## At2g25730 (Zinc finger FYVE domain protein), Arabidopsis thaliana [AT2G25730]

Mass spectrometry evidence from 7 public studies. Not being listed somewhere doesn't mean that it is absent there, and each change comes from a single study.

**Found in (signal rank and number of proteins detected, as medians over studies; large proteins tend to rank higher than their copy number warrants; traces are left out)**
* embryo  no. 790 of 1900 (1 study)
* root  no. 3700 of 7100 (2 studies, 3300 to 4100)

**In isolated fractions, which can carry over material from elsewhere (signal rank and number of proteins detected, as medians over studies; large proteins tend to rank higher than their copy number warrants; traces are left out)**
* hypocotyl, cytosol  no. 640 of 2900 (1 study)

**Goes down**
* 8 h high light vs normal light, in leaves of 5-week-old Arabidopsis thaliana Col-0 plants: 1.7× (n=4)
* nitrogen starvation vs control with nitrogen, in Arabidopsis thaliana Col-0 plants: 2× (n=4)
* nitrogen starvation vs control with nitrogen, in atg5 knockout, in Arabidopsis thaliana plants: 16× (n=4)
* nitrogen starvation vs control with nitrogen, in atg7 knockout, in Arabidopsis thaliana plants: 1.8× (n=4)
* nitrogen starvation vs control with nitrogen, in atg8 nine-gene mutant, in Arabidopsis thaliana plants: 2.6× (n=4)

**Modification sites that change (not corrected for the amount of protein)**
* S1259 phosphorylation (AT2G25730): phosphite vs phosphate-starved, in Arabidopsis thaliana suspension cell cultures: 3.2× lower (n=3)